Metabolites identified in stuffed mushrooms

A stuffed mushroom dish was extracted with ethanol and analysed by reversed-phase liquid chromatography with positive-mode tandem mass spectrometry. Compounds were named by matching fragment spectra to reference libraries, so the list is short and partial. The filling means the sample mixes mushroom with other ingredients.

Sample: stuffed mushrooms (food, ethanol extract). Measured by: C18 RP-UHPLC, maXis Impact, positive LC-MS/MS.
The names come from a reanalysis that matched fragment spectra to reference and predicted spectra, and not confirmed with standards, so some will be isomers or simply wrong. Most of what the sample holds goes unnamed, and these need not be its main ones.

Glu-Val-Phe; Histidine; N6-Succinyladenosine; Riboflavin; Tetrahydroharman-3-carboxylic acid; Tryptophan; Tyrosine; Valylproline.

Tetrahydroharman-3-carboxylic acid is a beta-carboline that forms from tryptophan and aldehydes during food processing and cooking. Riboflavin and N6-succinyladenosine were also detected, along with two short peptides.